== Serine/threonine-protein kinase RIM15 (RIM15), Saccharomyces cerevisiae ==

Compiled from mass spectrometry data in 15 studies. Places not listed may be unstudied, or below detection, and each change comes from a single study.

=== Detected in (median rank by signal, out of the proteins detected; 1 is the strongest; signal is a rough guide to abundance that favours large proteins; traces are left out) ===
cultured cells; no. 2400 of 3900 (7 studies, 1700 to 2700)

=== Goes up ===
nitrogen limitation (C/N 30) vs carbon limitation [Saccharomyces cerevisiae chemostat cultures at dilution rate 0.2 per hour]: 2.1× (n=2)
nitrogen limitation (C/N 50) vs carbon limitation [Saccharomyces cerevisiae chemostat cultures at dilution rate 0.2 per hour]: 2.2× (n=2)
ups1Δ vs wild type [Saccharomyces cerevisiae cells grown in synthetic complete glucose medium]: 1.6× (n=4)

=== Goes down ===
46 °C for 30 min vs 25 °C [soluble fraction of Saccharomyces cerevisiae cultures]: quantified only in 25 °C (n=3)
37 °C for 60 min vs 25 °C, Hsf1-depleted Msn2/4-deleted cells [Saccharomyces cerevisiae cells]: 2.2× (n=3)
Hsf1 depletion with Msn2/Msn4 deletion vs wild type, at 37 °C for 60 min [Saccharomyces cerevisiae cells]: 2.5× (n=3)

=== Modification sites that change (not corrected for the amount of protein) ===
S1044 phosphorylation (P43565): heat shock vs exponential growth, both untreated [Saccharomyces cerevisiae cells grown in SD medium]: 2.2× lower (n=3)
S1048 phosphorylation (P43565): 8 days of starvation vs exponential growth, both untreated [Saccharomyces cerevisiae cells grown in SD medium]: 2.6× lower (n=3)
S1048 phosphorylation (P43565): starvation vs exponential growth [Saccharomyces cerevisiae BY4741 cells]: 1.9× higher (n=2)
S1337 phosphorylation (P43565): rapamycin for 1 h vs untreated, in npr1 deletion cells [Saccharomyces cerevisiae cells grown in synthetic dextrose complete medium]: 1.5× lower (n=3)
S1352 phosphorylation (P43565): nitrogen starvation vs exponential growth, wild type [Saccharomyces cerevisiae wild-type cells grown in synthetic dextrose complete medium]: 1.6× lower (n=6)
S1502 phosphorylation (P43565): 8 days of starvation vs exponential growth, both untreated [Saccharomyces cerevisiae cells grown in SD medium]: quantified only in day 8 untreated (n=3)
S1502 phosphorylation (P43565): starvation vs exponential growth [Saccharomyces cerevisiae BY4741 cells]: 1.9× higher (n=2)
S1518 phosphorylation (P43565): rim15 deletion vs wild type, both treated with rapamycin for 1 h [Saccharomyces cerevisiae cells grown in synthetic dextrose complete medium]: 21× lower (n=3)
S1518 phosphorylation (P43565): starvation vs exponential growth [Saccharomyces cerevisiae BY4741 cells]: 2.7× higher (n=2)
S1531 phosphorylation (P43565): rim15 deletion vs wild type, both treated with rapamycin for 1 h [Saccharomyces cerevisiae cells grown in synthetic dextrose complete medium]: 22× lower (n=3)
S1531 phosphorylation (P43565): PKA inhibitor vs untreated, in exponential growth [Saccharomyces cerevisiae cells grown in SD medium]: 2.1× higher (n=3)
S1531 phosphorylation (P43565): 8 days of starvation vs exponential growth, both untreated [Saccharomyces cerevisiae cells grown in SD medium]: 2.2× lower (n=3)
S1534 phosphorylation (P43565): PKA inhibitor vs untreated, in exponential growth [Saccharomyces cerevisiae cells grown in SD medium]: 2.9× higher (n=3)
S1538 phosphorylation (P43565): nitrogen starvation vs exponential growth, wild type [Saccharomyces cerevisiae wild-type cells grown in synthetic dextrose complete medium]: 1.5× higher (n=6)
S1542 phosphorylation (P43565): nitrogen starvation vs exponential growth, wild type [Saccharomyces cerevisiae wild-type cells grown in synthetic dextrose complete medium]: 2.1× higher (n=6)
S1542 phosphorylation (P43565): starvation vs exponential growth [Saccharomyces cerevisiae BY4741 cells]: 2.3× higher (n=2)
S1557 phosphorylation (P43565): rim15 deletion vs wild type, both treated with rapamycin for 1 h [Saccharomyces cerevisiae cells grown in synthetic dextrose complete medium]: 5.7× lower (n=3)
S1557 phosphorylation (P43565): heat shock vs exponential growth, both untreated [Saccharomyces cerevisiae cells grown in SD medium]: quantified only in heat shock untreated (n=3)
S1595 phosphorylation (P43565): starvation vs exponential growth [Saccharomyces cerevisiae BY4741 cells]: 2× higher (n=2)
S1764 phosphorylation (P43565): 8 days of starvation vs exponential growth, both untreated [Saccharomyces cerevisiae cells grown in SD medium]: 6.8× lower (n=3)
S1764 phosphorylation (P43565): heat shock vs exponential growth, both untreated [Saccharomyces cerevisiae cells grown in SD medium]: 1.7× lower (n=3)
S1764 phosphorylation (P43565): starvation vs exponential growth [Saccharomyces cerevisiae BY4741 cells]: 4× lower (n=2)
S1766 phosphorylation (P43565): 8 days of starvation vs exponential growth, both untreated [Saccharomyces cerevisiae cells grown in SD medium]: quantified only in day 8 untreated (n=3)
S24 phosphorylation (P43565): nitrogen starvation vs exponential growth, wild type [Saccharomyces cerevisiae wild-type cells grown in synthetic dextrose complete medium]: 1.7× lower (n=6)
S28 phosphorylation (P43565): nitrogen starvation vs exponential growth, wild type [Saccharomyces cerevisiae wild-type cells grown in synthetic dextrose complete medium]: 2.2× lower (n=6)
S30 phosphorylation (P43565): nitrogen starvation vs exponential growth, wild type [Saccharomyces cerevisiae wild-type cells grown in synthetic dextrose complete medium]: 2.2× lower (n=6)
S34 phosphorylation (P43565): nitrogen starvation vs exponential growth, wild type [Saccharomyces cerevisiae wild-type cells grown in synthetic dextrose complete medium]: 1.6× lower (n=6)
S38 phosphorylation (P43565): 8 days of starvation vs exponential growth, both untreated [Saccharomyces cerevisiae cells grown in SD medium]: quantified only in day 8 untreated (n=3)
S540 phosphorylation (P43565): nitrogen starvation vs exponential growth, wild type [Saccharomyces cerevisiae wild-type cells grown in synthetic dextrose complete medium]: 2× higher (n=6)
S547 phosphorylation (P43565): nitrogen starvation vs exponential growth, wild type [Saccharomyces cerevisiae wild-type cells grown in synthetic dextrose complete medium]: 2.1× lower (n=6)
S547 phosphorylation (P43565): starvation vs exponential growth [Saccharomyces cerevisiae BY4741 cells]: 5.9× higher (n=2)
S700 phosphorylation (P43565): rapamycin for 1 h vs untreated, in npr1 deletion cells [Saccharomyces cerevisiae cells grown in synthetic dextrose complete medium]: 1.5× higher (n=3)
S709 phosphorylation (P43565): 8 days of starvation vs exponential growth, both untreated [Saccharomyces cerevisiae cells grown in SD medium]: 5.1× higher (n=3)
S733 phosphorylation (P43565): starvation vs exponential growth [Saccharomyces cerevisiae BY4741 cells]: 2.3× lower (n=2)
S737 phosphorylation (P43565): starvation vs exponential growth [Saccharomyces cerevisiae BY4741 cells]: 2.2× lower (n=2)
S768 phosphorylation (P43565): starvation vs exponential growth [Saccharomyces cerevisiae BY4741 cells]: 5.7× lower (n=2)
S774 phosphorylation (P43565): starvation vs exponential growth [Saccharomyces cerevisiae BY4741 cells]: 3.8× lower (n=2)
T1075 phosphorylation (P43565): nitrogen starvation vs exponential growth, wild type [Saccharomyces cerevisiae wild-type cells grown in synthetic dextrose complete medium]: 1.5× higher (n=6)
T1360 phosphorylation (P43565): 8 days of starvation vs exponential growth, both untreated [Saccharomyces cerevisiae cells grown in SD medium]: 4.8× higher (n=3)
T1360 phosphorylation (P43565): nitrogen starvation vs exponential growth, wild type [Saccharomyces cerevisiae wild-type cells grown in synthetic dextrose complete medium]: 3.2× lower (n=6)
T704 phosphorylation (P43565): 8 days of starvation vs exponential growth, both untreated [Saccharomyces cerevisiae cells grown in SD medium]: quantified only in day 8 untreated (n=3)
T747 phosphorylation (P43565): rim15 deletion vs wild type, both treated with rapamycin for 1 h [Saccharomyces cerevisiae cells grown in synthetic dextrose complete medium]: 15× lower (n=3)
T747 phosphorylation (P43565): 8 days of starvation vs exponential growth, both untreated [Saccharomyces cerevisiae cells grown in SD medium]: quantified only in exponential untreated (n=3)